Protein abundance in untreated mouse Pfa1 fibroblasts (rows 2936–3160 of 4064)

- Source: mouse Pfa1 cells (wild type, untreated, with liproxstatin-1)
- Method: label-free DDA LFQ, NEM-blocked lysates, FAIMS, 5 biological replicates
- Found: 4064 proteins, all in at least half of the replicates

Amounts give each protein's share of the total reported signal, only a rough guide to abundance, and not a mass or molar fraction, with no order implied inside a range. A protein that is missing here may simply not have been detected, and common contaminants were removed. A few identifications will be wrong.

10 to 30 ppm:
Abhd11 (sn-1-specific diacylglycerol lipase ABHD11); Acsf2 (Medium-chain acyl-CoA ligase ACSF2, mitochondrial); Adam10 (Disintegrin and metalloproteinase domain-containing protein 10); Adar (Double-stranded RNA-specific adenosine deaminase); Akap12 (A-kinase anchor protein 12); Akr1b7 (Aldo-keto reductase family 1 member B7); Akt1s1 (Proline-rich AKT1 substrate 1); Alkbh5 (RNA demethylase ALKBH5); Ampd3 (AMP deaminase 3); Ankh (Mineralization regulator ANKH); Ankmy2 (Ankyrin repeat and MYND domain-containing protein 2); Ano10 (Anoctamin-10); Anpep (Aminopeptidase N); Anxa8 (Annexin A8); Apeh (Acylamino-acid-releasing enzyme); Apmap (Adipocyte plasma membrane-associated protein).
Apoo (MICOS complex subunit Mic26); Arhgef7 (Rho guanine nucleotide exchange factor 7); Asrgl1 (Isoaspartyl peptidase/L-asparaginase); Atg3 (Ubiquitin-like-conjugating enzyme ATG3); Atp11c (Phospholipid-transporting ATPase 11C); Atp6v0d1 (V-type proton ATPase subunit d 1); Bod1l (Biorientation of chromosomes in cell division protein 1-like 1); Camk1 (Calcium/calmodulin-dependent protein kinase type 1); Camsap2 (Calmodulin-regulated spectrin-associated protein 2); Capn1 (Calpain-1 catalytic subunit); Ccdc102a (Coiled-coil domain-containing protein 102A); Ccdc12 (Coiled-coil domain-containing protein 12); Ccdc22 (Coiled-coil domain-containing protein 22); Cdc34 (Ubiquitin-conjugating enzyme E2 R1); Cdk11b (Cyclin-dependent kinase 11B); Cdk12 (Cyclin-dependent kinase 12).
Cep55 (Centrosomal protein of 55 kDa); Cfap36 (Cilia- and flagella-associated protein 36); Cggbp1 (CGG triplet repeat-binding protein 1); Ckap2 (Cytoskeleton-associated protein 2); Clk4/Clk1 (Dual specificity protein kinase CLK4); Cltb (Clathrin light chain B); Cmtr1 (Cap-specific mRNA (nucleoside-2'-O-)-methyltransferase 1); Cnot2 (CCR4-NOT transcription complex subunit 2); Copz2 (Coatomer subunit zeta-2); Cpsf4 (Cleavage and polyadenylation specificity factor subunit 4); Ctbp1 (C-terminal-binding protein 1); Ctdp1 (RNA polymerase II subunit A C-terminal domain phosphatase); Ctr9 (RNA polymerase-associated protein CTR9 homolog); Ctsl (Procathepsin L); Cwc22 (Pre-mRNA-splicing factor CWC22 homolog); Dctn3 (Dynactin subunit 3).
Dennd4c (DENN domain-containing protein 4C); Derl1 (Derlin-1); Dlg1 (Disks large homolog 1); Dnajb6 (DnaJ homolog subfamily B member 6); Dnajc1 (DnaJ homolog subfamily C member 1); Dnajc5 (DnaJ homolog subfamily C member 5); Dtwd1 (tRNA-uridine aminocarboxypropyltransferase 1); Dzip3 (E3 ubiquitin-protein ligase DZIP3); Ecsit (Evolutionarily conserved signaling intermediate in Toll pathway, mitochondrial); Ect2 (Protein ECT2); Elp5 (Elongator complex protein 5); Emc6 (ER membrane protein complex subunit 6); Eral1 (GTPase Era, mitochondrial); Erap1 (Endoplasmic reticulum aminopeptidase 1); Exoc2 (Exocyst complex component 2); Fam114a1 (Protein Noxp20).
Fam91a1 (Protein FAM91A1); Fdft1 (Squalene synthase); Fdxr (NADPH:adrenodoxin oxidoreductase, mitochondrial); Fech (Ferrochelatase, mitochondrial); Fhip2a (FHF complex subunit HOOK interacting protein 2A); Gatd3 (Glutamine amidotransferase-like class 1 domain-containing protein 3, mitochondrial); Gbf1 (Golgi-specific brefeldin A-resistance guanine nucleotide exchange factor 1); Gins1 (DNA replication complex GINS protein PSF1); Gm15080 (Predicted gene 15080); Gna13 (Guanine nucleotide-binding protein subunit alpha-13); Gnpda2 (Glucosamine-6-phosphate deaminase 2); Gpn1 (GPN-loop GTPase 1); Gpx8 (Probable glutathione peroxidase 8); Gstm5 (Glutathione S-transferase Mu 5); Gyg1 (Glycogenin-1); Hdac7 (Histone deacetylase 7).
Hdhd2 (Haloacid dehalogenase-like hydrolase domain-containing protein 2); Helb (DNA helicase B); Hgh1 (Protein HGH1 homolog); Hnrnpul1 (Heterogeneous nuclear ribonucleoprotein U-like protein 1); Hpcal1/Hpca (Hippocalcin-like protein 1); Hspbap1 (HSPB1-associated protein 1); Iars2 (Isoleucine--tRNA ligase, mitochondrial); Igsf8 (Immunoglobulin superfamily member 8); Ikbkg (NF-kappa-B essential modulator); Il6st (Interleukin-6 receptor subunit beta); Ipo11 (Importin-11); Kank2 (KN motif and ankyrin repeat domain-containing protein 2); Kif1b (Kinesin-like protein KIF1B); Knop1 (Lysine-rich nucleolar protein 1); Lactb2 (Endoribonuclease LACTB2); Lemd2 (LEM domain-containing protein 2).
Lmf2 (Lipase maturation factor 2); Map2k4 (Dual specificity mitogen-activated protein kinase kinase 4); Mapk14 (Mitogen-activated protein kinase 14); Mark2 (Serine/threonine-protein kinase MARK2); Max (Protein max); Mcrip1 (Mapk-regulated corepressor-interacting protein 1); Med14 (Mediator of RNA polymerase II transcription subunit 14); Med27 (Mediator of RNA polymerase II transcription subunit 27); Mettl1 (tRNA (guanine-N(7)-)-methyltransferase); Mex3d (RNA-binding protein MEX3D); Mmgt1 (ER membrane protein complex subunit 5); Mocs2 (Molybdopterin synthase catalytic subunit); Mrpl28 (Large ribosomal subunit protein bL28m); Mrpl53 (Large ribosomal subunit protein mL53); Mrps10 (Small ribosomal subunit protein uS10m); Mtnd5 (NADH-ubiquinone oxidoreductase chain 5).
Mtx1 (Metaxin-1); Mtx2 (Metaxin-2); Myo18a (Unconventional myosin-XVIIIa); Myo19 (Unconventional myosin-XIX); Myo1b (Unconventional myosin-Ib); Napg (Gamma-soluble NSF attachment protein); Ncbp3 (Nuclear cap-binding protein subunit 3); Nceh1 (Neutral cholesterol ester hydrolase 1); Ndufb8 (NADH dehydrogenase [ubiquinone] 1 beta subcomplex subunit 8, mitochondrial); Ndufs7 (NADH dehydrogenase [ubiquinone] iron-sulfur protein 7, mitochondrial); Nedd1 (Protein NEDD1); Nfkb1 (Nuclear factor NF-kappa-B p105 subunit); Nkrf (NF-kappa-B-repressing factor); Nr2c2ap (Nuclear receptor 2C2-associated protein); Nr3c1 (Glucocorticoid receptor); Ntmt1 (N-terminal Xaa-Pro-Lys N-methyltransferase 1).
Nxn (Nucleoredoxin); Osbpl2 (Oxysterol-binding protein-related protein 2); Paat (ATPase PAAT); Parp9 (Protein mono-ADP-ribosyltransferase PARP9); Pbrm1 (Protein polybromo-1); Pclaf (PCNA-associated factor); Pdgfrb (Platelet-derived growth factor receptor beta); Pfkp (ATP-dependent 6-phosphofructokinase, platelet type); Pgs1 (CDP-diacylglycerol--glycerol-3-phosphate 3-phosphatidyltransferase, mitochondrial); Pip4p1 (Type 1 phosphatidylinositol 4,5-bisphosphate 4-phosphatase); Pkp2 (Plakophilin-2); Pkp4 (Plakophilin-4); Plcb3 (1-phosphatidylinositol 4,5-bisphosphate phosphodiesterase beta-3); Polb (DNA polymerase beta); Polr1b (DNA-directed RNA polymerase I subunit RPA2); Polr3c (DNA-directed RNA polymerase III subunit RPC3).
Pomp (Proteasome maturation protein); Ppp2r5e (Serine/threonine-protein phosphatase 2A 56 kDa regulatory subunit epsilon isoform); Prkag1 (5'-AMP-activated protein kinase subunit gamma-1); Prkci (Protein kinase C iota type); Prkra (Interferon-inducible double-stranded RNA-dependent protein kinase activator A); Prpf38b (Pre-mRNA-splicing factor 38B); Prpf39 (Pre-mRNA-processing factor 39); Psme4 (Proteasome activator complex subunit 4); Psmg2 (Proteasome assembly chaperone 2); Ptgr1 (Prostaglandin reductase 1); Q9D937 (Uncharacterized protein C11orf98 homolog); Rab12 (Ras-related protein Rab-12); Rab32 (Ras-related protein Rab-32); Rab3gap1 (Rab3 GTPase-activating protein catalytic subunit); Rasa3 (Ras GTPase-activating protein 3); Rbm33 (RNA-binding protein 33).
Rbpj (Recombining binding protein suppressor of hairless); Rida (2-iminobutanoate/2-iminopropanoate deaminase); Ripk2 (Receptor-interacting serine/threonine-protein kinase 2); Rnaseh2a (Ribonuclease H2 subunit A); Rsf1 (Remodeling and spacing factor 1); Rsrc2 (Arginine/serine-rich coiled-coil protein 2); S100a13 (Protein S100-A13); Sardh (Sarcosine dehydrogenase, mitochondrial); Scaf8 (SR-related and CTD-associated factor 8); Sco2 (Protein SCO2 homolog, mitochondrial); Sec14l1 (SEC14-like protein 1); Senp1 (Sentrin-specific protease 1); Septin10 (Septin-10); Setd2 (Histone-lysine N-methyltransferase SETD2); Setd3 (Actin-histidine N-methyltransferase); Sh3pxd2a (SH3 and PX domain-containing protein 2A).
Shc1 (SHC-transforming protein 1); Shq1 (Protein SHQ1 homolog); Sik3 (Serine/threonine-protein kinase SIK3); Sin3b (Paired amphipathic helix protein Sin3b); Slc25a32 (Solute carrier family 25 member 32); Slc7a6 (Y+L amino acid transporter 2); Smarcd2 (SWI/SNF-related matrix-associated actin-dependent regulator of chromatin subfamily D member 2); Smn1 (Survival motor neuron protein); Smpd4 (Sphingomyelin phosphodiesterase 4); Snapin (SNARE-associated protein Snapin); Specc1l (Cytospin-A); Sqor (Sulfide:quinone oxidoreductase, mitochondrial); Srbd1 (S1 RNA-binding domain-containing protein 1); Srek1 (Splicing regulatory glutamine/lysine-rich protein 1); Ssxb15 (MCG116995); Stambp (STAM-binding protein).
Stbd1 (Starch-binding domain-containing protein 1); Stk38 (Serine/threonine-protein kinase 38); Stt3b (Dolichyl-diphosphooligosaccharide--protein glycosyltransferase subunit STT3B); Tab1 (TGF-beta-activated kinase 1 and MAP3K7-binding protein 1); Tbc1d1 (TBC1 domain family member 1); Tcirg1 (V-type proton ATPase subunit a); Tdrd3 (Tudor domain-containing protein 3); Tex264 (Testis-expressed protein 264 homolog); Tfdp1 (Transcription factor Dp-1); Thada (tRNA (32-2'-O)-methyltransferase regulator THADA); Thoc3 (THO complex subunit 3); Thoc6 (THO complex subunit 6 homolog); Tk1 (Thymidine kinase, cytosolic); Tlk1 (Serine/threonine-protein kinase tousled-like 1); Tmem115 (Transmembrane protein 115); Tmtc3 (Protein O-mannosyl-transferase TMTC3).
Tor2a (Torsin-2A); Trim47 (E3 ubiquitin-protein ligase TRIM47); Tut1 (Speckle targeted PIP5K1A-regulated poly(A) polymerase); Ube2b (Ubiquitin-conjugating enzyme E2 B); Ube3c (Ubiquitin-protein ligase E3C); Ublcp1 (Ubiquitin-like domain-containing CTD phosphatase 1); Ubxn6 (UBX domain-containing protein 6); Uck1 (Uridine-cytidine kinase 1); Ufc1 (Ubiquitin-fold modifier-conjugating enzyme 1); Ugt1a6 (UDP-glucuronosyltransferase 1A6); Uqcrb (Cytochrome b-c1 complex subunit 7); Vars2 (Valine--tRNA ligase, mitochondrial); Vma22 (Vacuolar ATPase assembly protein VMA22); Vps37c (Vacuolar protein sorting-associated protein 37C); Wasf2 (Actin-binding protein WASF2); Wdr82 (WD repeat-containing protein 82).
Zeb1 (Zinc finger E-box-binding homeobox 1).